Title: Proteins of hippocampal synaptosomes from wild-type young mice (1 to 207 of 4775)

Synaptosomes are pinched-off nerve terminals, often with attached postsynaptic membrane, recovered from brain homogenate by centrifugation. Here they were prepared from the hippocampus of young wild-type mice, which were the littermate controls in a study of a TrkC mutation that blocks its binding to the presynaptic phosphatase PTPσ. Proteins were digested and quantified with isobaric TMTpro tags.

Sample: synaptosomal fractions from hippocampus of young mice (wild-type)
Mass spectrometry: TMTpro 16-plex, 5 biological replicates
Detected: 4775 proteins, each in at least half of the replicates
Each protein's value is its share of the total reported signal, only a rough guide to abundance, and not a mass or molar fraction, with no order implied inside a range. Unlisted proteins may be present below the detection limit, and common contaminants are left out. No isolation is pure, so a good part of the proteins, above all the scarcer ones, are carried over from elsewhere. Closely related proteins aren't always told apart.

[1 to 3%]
symbol	name	annotated in
Sptan1	Spectrin alpha chain, non-erythrocytic 1	cytoplasm and cytoskeleton

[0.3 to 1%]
gene	description	annotated in
Aco2	Aconitate hydratase, mitochondrial	mitochondrion
Actb/Acta1	Actin, cytoplasmic 1	cytoplasm and cytoskeleton
Ank2	Ankyrin-2	cytoplasm and cytoskeleton
Atp1a1/Atp1a4/Atp1a3/…	Sodium/potassium-transporting ATPase subunit alpha-1	cell membrane and basolateral cell membrane
Atp1a3	Sodium/potassium-transporting ATPase subunit alpha-3	cell membrane
Atp5f1a	ATP synthase F(1) complex subunit alpha, mitochondrial	mitochondrion and cell membrane
Atp5f1b	ATP synthase F(1) complex catalytic subunit beta, mitochondrial	mitochondrion
Bsn	Protein bassoon	cytoplasm and presynaptic active zone
Camk2a/Camk2b/Camk2g/…	Calcium/calmodulin-dependent protein kinase type II subunit alpha	cytoplasm and synapse
Cltc	Clathrin heavy chain 1	cytoplasmic vesicle membrane and membrane
Dnm1	Dynamin-1	cell membrane and membrane
Dync1h1	Cytoplasmic dynein 1 heavy chain 1	cytoplasm and cytoskeleton
Gapdh	Glyceraldehyde-3-phosphate dehydrogenase	cytoplasm and cytosol
Hk1	Hexokinase-1	mitochondrion and cytoplasm
Hsp90aa1/Hsp90ab1	Heat shock protein HSP 90-alpha	nucleus and cytoplasm
Hspa8	Heat shock cognate 71 kDa protein	cytoplasm and melanosome
Hspd1	60 kDa heat shock protein, mitochondrial	mitochondrion
Map1a	Microtubule-associated protein 1A	cytoplasm and cytoskeleton
Map1b	Microtubule-associated protein 1B	cytoplasm and cytoskeleton
Map2	Microtubule-associated protein 2	cytoplasm and cytoskeleton
Mdh2	Malate dehydrogenase, mitochondrial	mitochondrion
Ncam1	Neural cell adhesion molecule 1	cell membrane
Nsf	Vesicle-fusing ATPase	cytoplasm
Plec	Plectin	cytoplasm and cytoskeleton
Slc25a4	ADP/ATP translocase 1	mitochondrion and membrane
Sptbn1	Spectrin beta chain, non-erythrocytic 1	cytoplasm and cytoskeleton
Stxbp1	Syntaxin-binding protein 1	cytoplasm and cytosol
Tuba1a/Tuba4a	Tubulin alpha-1A chain	cytoplasm and cytoskeleton
Tubb2a/Tubb4a/Tubb5/…	Tubulin beta-2A chain	cytoplasm and cytoskeleton
Vdac1/Vdac3	Non-selective voltage-gated ion channel VDAC1	mitochondrion and cell membrane

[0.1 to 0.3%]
gene	protein name	annotated in
Acat1	Acetyl-CoA acetyltransferase, mitochondrial	mitochondrion
Acta1	Actin, alpha skeletal muscle	cytoplasm and cytoskeleton
Actbl2/Actb/Acta1	Beta-actin-like protein 2	cytoplasm and cytoskeleton
Actn4/Actn1	Alpha-actinin-4	nucleus and cytoplasm
Actr3	Actin-related protein 3	cytoplasm and cytoskeleton
Ahcyl1/Ahcyl2	S-adenosylhomocysteine hydrolase-like protein 1	endoplasmic reticulum and cytoplasm
Aldh5a1	Succinate-semialdehyde dehydrogenase, mitochondrial	mitochondrion
Aldoa	Fructose-bisphosphate aldolase A	cytoplasm and myofibril
Aldoc/Aldoa	Fructose-bisphosphate aldolase C	
Amph	Amphiphysin	cytoplasmic vesicle and secretory vesicle
Anxa6	Annexin A6	cytoplasm and melanosome
Ap1b1/Ap2b1	AP-1 complex subunit beta-1	cytoplasmic vesicle and clathrin-coated vesicle membrane
Ap2a1	AP-2 complex subunit alpha-1	cell membrane and membrane
Ap2a2	AP-2 complex subunit alpha-2	cell membrane and membrane
Ap2b1	AP-2 complex subunit beta	cell membrane and membrane
Ap2m1	AP-2 complex subunit mu	cell membrane and membrane
Arpc2	Actin-related protein 2/3 complex subunit 2	cytoplasm and cytoskeleton
Atp1a2	Sodium/potassium-transporting ATPase subunit alpha-2	membrane and cell membrane
Atp1b1	Sodium/potassium-transporting ATPase subunit beta-1	cell membrane and apical cell membrane
Atp2a2	Sarcoplasmic/endoplasmic reticulum calcium ATPase 2	endoplasmic reticulum and sarcoplasmic reticulum membrane
Atp2b1	Plasma membrane calcium-transporting ATPase 1	cell membrane and basolateral cell membrane
Atp2b2	Plasma membrane calcium-transporting ATPase 2	cell membrane and apical cell membrane
Atp2b4/Atp2b1/Atp2b2	Plasma membrane calcium-transporting ATPase 4	membrane and cell projection
Atp5f1c	ATP synthase F(1) complex subunit gamma, mitochondrial	mitochondrion
Atp5pb	ATP synthase peripheral stalk subunit b, mitochondrial	mitochondrion
Atp6v0a1	V-type proton ATPase 116 kDa subunit a 1	cytoplasmic vesicle and clathrin-coated vesicle membrane
Atp6v0d1	V-type proton ATPase subunit d 1	membrane and lysosome
Atp6v1a	V-type proton ATPase catalytic subunit A	cytoplasm and cytosol
Atp6v1b2	V-type proton ATPase subunit B, brain isoform	apical cell membrane and melanosome
Atp6v1c1	V-type proton ATPase subunit C 1	cytoplasmic vesicle and secretory vesicle
Atp6v1e1	V-type proton ATPase subunit E 1	apical cell membrane and cytoplasmic vesicle
Atp6v1h	V-type proton ATPase subunit H	cytoplasmic vesicle and clathrin-coated vesicle membrane
Baiap2	BAR/IMD domain-containing adapter protein 2	cytoplasm and membrane
Bdh1	D-beta-hydroxybutyrate dehydrogenase, mitochondrial	mitochondrion
Cadps	Calcium-dependent secretion activator 1	synapse and cytoplasmic vesicle
Calr	Calreticulin	endoplasmic reticulum and cytoplasm
Camk2b	Calcium/calmodulin-dependent protein kinase type II subunit beta	cytoplasm and cytoskeleton
Camkv	CaM kinase-like vesicle-associated protein	cell membrane and cytoplasmic vesicle membrane
Cand1	Cullin-associated NEDD8-dissociated protein 1	cytoplasm and nucleus
Canx	Calnexin	endoplasmic reticulum and mitochondrion
Ckb	Creatine kinase B-type	cytoplasm and cytosol
Ckmt1	Creatine kinase U-type, mitochondrial	mitochondrion
Cnp	2',3'-cyclic-nucleotide 3'-phosphodiesterase	membrane and melanosome
Cntn1	Contactin-1	cell membrane
Cpne6	Copine-6	cytoplasm and cell membrane
Crmp1	Dihydropyrimidinase-related protein 1	cytoplasm and cytoskeleton
Cs	Citrate synthase, mitochondrial	mitochondrion
Ctnna2	Catenin alpha-2	cell membrane and cytoplasm
Ctnnb1	Catenin beta-1	cytoplasm and nucleus
Cyfip1/Cyfip2	Cytoplasmic FMR1-interacting protein 1	cytoplasm and perinuclear region
Dbn1	Drebrin	cytoplasm and cell projection
Dctn1	Dynactin subunit 1	cytoplasm and cytoskeleton
Dlat	Dihydrolipoyllysine-residue acetyltransferase component of pyruvate dehydrogenase complex, mitochondrial	mitochondrion
Dld	Dihydrolipoyl dehydrogenase, mitochondrial	mitochondrion and nucleus
Dmxl2	DmX-like protein 2	cytoplasmic vesicle and secretory vesicle
Dpp6	A-type potassium channel modulatory protein DPP6	cell membrane
Dpysl2/Crmp1/Dpysl3	Dihydropyrimidinase-related protein 2	cytoplasm and cytosol
Dpysl3	Dihydropyrimidinase-related protein 3	cytoplasm and cell projection
Dpysl5	Dihydropyrimidinase-related protein 5	cytoplasm
Eef1a1/Eef1a2	Elongation factor 1-alpha 1	cytoplasm and nucleus
Eef2	Elongation factor 2	cytoplasm and nucleus
Eno1	Alpha-enolase	cytoplasm and cell membrane
Epb41l1	Band 4.1-like protein 1	cytoplasm and cytoskeleton
Epb41l2	Band 4.1-like protein 2	cytoplasm and cytoskeleton
Epb41l3	Band 4.1-like protein 3	cytoplasm and cytoskeleton
Erc2/Erc1	ERC protein 2	cytoplasm and synapse
Fasn	Fatty acid synthase	cytoplasm and melanosome
Fh	Fumarate hydratase, mitochondrial	mitochondrion and cytoplasm
Gdi1	Rab GDP dissociation inhibitor alpha	cytoplasm and Golgi
Gls	Glutaminase kidney isoform, mitochondrial	mitochondrion and cytoplasm
Glud1	Glutamate dehydrogenase 1, mitochondrial	mitochondrion and endoplasmic reticulum
Glul	Glutamine synthetase	cytoplasm and cytosol
Gnao1	Guanine nucleotide-binding protein G(o) subunit alpha	cell membrane and membrane
Gnb1/Gnb2	Guanine nucleotide-binding protein G(I)/G(S)/G(T) subunit beta-1	
Got1	Aspartate aminotransferase, cytoplasmic	cytoplasm
Got2	Aspartate aminotransferase, mitochondrial	mitochondrion and cell membrane
Gpd2	Glycerol-3-phosphate dehydrogenase, mitochondrial	mitochondrion
Gpi	Glucose-6-phosphate isomerase	cytoplasm and secreted
Gprin1	G protein-regulated inducer of neurite outgrowth 1	cell membrane and cell projection
Gria2	Glutamate receptor 2	cell membrane and postsynaptic cell membrane
Hsp90ab1	Heat shock protein HSP 90-beta	cytoplasm and melanosome
Hsp90b1	Endoplasmin	endoplasmic reticulum and sarcoplasmic reticulum lumen
Hspa12a	Heat shock 70 kDa protein 12A	cytoplasm and nucleus
Hspa4	Heat shock 70 kDa protein 4	cytoplasm
Hspa4l	Heat shock 70 kDa protein 4L	cytoplasm and nucleus
Hspa5	Endoplasmic reticulum chaperone BiP	endoplasmic reticulum and melanosome
Hspa9	Stress-70 protein, mitochondrial	mitochondrion and nucleus
Hsph1/Hspa4/Hspa4l	Heat shock protein 105 kDa	cytoplasm and nucleus
Idh3a	Isocitrate dehydrogenase [NAD] subunit alpha, mitochondrial	mitochondrion
Immt	MICOS complex subunit Mic60	mitochondrion
Ldha	L-lactate dehydrogenase A chain	cytoplasm
Ldhb	L-lactate dehydrogenase B chain	cytoplasm and mitochondrion
Macf1	Microtubule-actin cross-linking factor 1, isoforms 1/2/3/4	cytoplasm and cytoskeleton
Map4	Microtubule-associated protein 4	cytoplasm and cytoskeleton
Map6	Microtubule-associated protein 6	cytoplasm and cytoskeleton
Mapt	Microtubule-associated protein tau	cytoplasm and cytosol
Mdh1	Malate dehydrogenase, cytoplasmic	cytoplasm and cytosol
Myh10	Myosin-10	cell projection and lamellipodium
Myh9/Myh10	Myosin-9	cytoplasm and cytoskeleton
Myo18a	Unconventional myosin-XVIIIa	Golgi and cytoplasm
Myo5a	Unconventional myosin-Va	
Napa/Napb	Alpha-soluble NSF attachment protein	cell membrane
Napb	Beta-soluble NSF attachment protein	membrane
Ncdn	Neurochondrin	cytoplasm and cytosol
Nckap1	Nck-associated protein 1	cell membrane and cell projection
Ndufs1	NADH-ubiquinone oxidoreductase 75 kDa subunit, mitochondrial	mitochondrion
Ndufs2	NADH dehydrogenase [ubiquinone] iron-sulfur protein 2, mitochondrial	mitochondrion
Ndufv1	NADH dehydrogenase [ubiquinone] flavoprotein 1, mitochondrial	mitochondrion
Nefm	Neurofilament medium polypeptide	cytoplasm and cytoskeleton
Npepps	Puromycin-sensitive aminopeptidase	cytoplasm and cytosol
Ogdh	2-oxoglutarate dehydrogenase complex component E1	mitochondrion and nucleus
Opa1	Dynamin-like GTPase OPA1, mitochondrial	mitochondrion
Oxct1	Succinyl-CoA:3-ketoacid coenzyme A transferase 1, mitochondrial	mitochondrion
Pacsin1	Protein kinase C and casein kinase substrate in neurons protein 1	cytoplasm and cell projection
Pclo	Protein piccolo	presynaptic active zone
Pdha1	Pyruvate dehydrogenase E1 component subunit alpha, somatic form, mitochondrial	mitochondrion
Pdhb	Pyruvate dehydrogenase E1 component subunit beta, mitochondrial	mitochondrion
Pdia3	Protein disulfide-isomerase A3	endoplasmic reticulum and melanosome
Pfkm	ATP-dependent 6-phosphofructokinase, muscle type	cytoplasm and cell projection
Pgk1	Phosphoglycerate kinase 1	cytoplasm and cytosol
Pkm	Pyruvate kinase PKM	cytoplasm and nucleus
Ppia	Peptidyl-prolyl cis-trans isomerase A	cytoplasm and secreted
Ppp2r1a	Serine/threonine-protein phosphatase 2A 65 kDa regulatory subunit A alpha isoform	cytoplasm and nucleus
Ppp3ca	Protein phosphatase 3 catalytic subunit alpha	cytoplasm and cell membrane
Prkcb	Protein kinase C beta type	cytoplasm and nucleus
Prkcg	Protein kinase C gamma type	cytoplasm and perinuclear region
Pygb	Glycogen phosphorylase, brain form	
Rab3a/Rab3d	Ras-related protein Rab-3A	cytoplasm and cytosol
Rtn3/Rtn1	Reticulon-3	endoplasmic reticulum and Golgi
Rtn4	Reticulon-4	endoplasmic reticulum and cell membrane
Ryr2	Ryanodine receptor 2	sarcoplasmic reticulum membrane
Sdha	Succinate dehydrogenase [ubiquinone] flavoprotein subunit, mitochondrial	mitochondrion
Septin5	Septin-5	cytoplasm and cytoskeleton
Septin6/Septin11	Septin-6	cytoplasm and cytoskeleton
Septin7	Septin-7	cytoplasm and chromosome
Sh3gl2	Endophilin-A1	cytoplasm and membrane
Shank2	SH3 and multiple ankyrin repeat domains protein 2	apical cell membrane and cytoplasm
Slc1a2	Excitatory amino acid transporter 2	cell membrane
Slc1a3	Excitatory amino acid transporter 1	cell membrane
Slc25a12/Slc25a13	Electrogenic aspartate/glutamate antiporter SLC25A12, mitochondrial	mitochondrion
Slc25a3	Solute carrier family 25 member 3	mitochondrion
Slc25a5	ADP/ATP translocase 2	mitochondrion and membrane
Slc3a2	Amino acid transporter heavy chain SLC3A2	apical cell membrane and cell membrane
Snap25	Synaptosomal-associated protein 25	cytoplasm and perinuclear region
Snap91	Clathrin coat assembly protein AP180	cell membrane and membrane
Srcin1	SRC kinase signaling inhibitor 1	cytoplasm and cytoskeleton
Stx1b	Syntaxin-1B	membrane
Sucla2	Succinate--CoA ligase [ADP-forming] subunit beta, mitochondrial	mitochondrion
Sv2a	Synaptic vesicle glycoprotein 2A	presynapse and cytoplasmic vesicle
Syn1	Synapsin-1	synapse and Golgi
Syn2	Synapsin-2	synapse
Syngap1	Ras/Rap GTPase-activating protein SynGAP	membrane and synapse
Synj1	Synaptojanin-1	cytoplasm and perinuclear region
Syt1	Synaptotagmin-1	cytoplasmic vesicle and secretory vesicle membrane
Tkt	Transketolase	
Tln2	Talin-2	cytoplasm and cell junction
Tomm70	Mitochondrial import receptor subunit TOM70	mitochondrion
Tpi1	Triosephosphate isomerase	cytoplasm
Tuba8/Tuba1a/Tuba4a	Tubulin alpha-8 chain	cytoplasm and cytoskeleton
Tubb4a/Tubb3/Tubb5/…	Tubulin beta-4A chain	cytoplasm and cytoskeleton
Tufm	Elongation factor Tu, mitochondrial	mitochondrion
Uba1	Ubiquitin-like modifier-activating enzyme 1	cytoplasm and mitochondrion
Uqcrc2	Cytochrome b-c1 complex subunit 2, mitochondrial	mitochondrion
Vcp	Transitional endoplasmic reticulum ATPase	cytoplasm and cytosol
Vdac2	Non-selective voltage-gated ion channel VDAC2	mitochondrion and membrane
Vdac3	Non-selective voltage-gated ion channel VDAC3	mitochondrion and membrane
Wdr1	WD repeat-containing protein 1	cytoplasm and cytoskeleton
Wdr7	WD repeat-containing protein 7	
Ywhae	14-3-3 protein epsilon	nucleus and cytoplasm
Ywhag/Ywhab	14-3-3 protein gamma	cytoplasm and cytosol
Ywhah/Ywhaq/Ywhag/…	14-3-3 protein eta	cytoplasm
Ywhaz	14-3-3 protein zeta/delta	cytoplasm and melanosome

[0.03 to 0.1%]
gene	description	annotated in
Add1	Alpha-adducin	cytoplasm and cytoskeleton
Coro1a	Coronin-1A	cytoplasm and cytoskeleton
Gria1	Glutamate receptor 1	cell membrane and endoplasmic reticulum
Nptn	Neuroplastin	cell membrane and postsynaptic density

Membrane-skeleton spectrins, tubulin and the neuronal sodium pump subunit Atp1a3 rank highest, followed closely by proteins of vesicle recycling and release such as clathrin, dynamin-1, NSF and Munc18-1 (Stxbp1). Synapsins and the active-zone scaffolds bassoon and piccolo are also near the top. Mitochondrial ATP synthase and TCA cycle enzymes rank highly because nerve terminals are packed with mitochondria, which crude synaptosome preparations retain.